Emiliania huxleyi EMIHUDRAFT_450514 (succinate dehydrogenase)

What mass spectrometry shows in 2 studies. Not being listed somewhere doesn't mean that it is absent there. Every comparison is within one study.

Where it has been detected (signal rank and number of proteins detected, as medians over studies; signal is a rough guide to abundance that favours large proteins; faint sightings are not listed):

* cultured cells [rank 520 of 2300 (2 studies, 460 to 600)]

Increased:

* 100 nM HHQ vs DMSO control [Emiliania huxleyi cultures]: 1.5x (n=4)
* 100 ng/ml HHQ vs DMSO vehicle control [axenic Emiliania huxleyi CCMP2090 cultures]: 2.4x (n=4)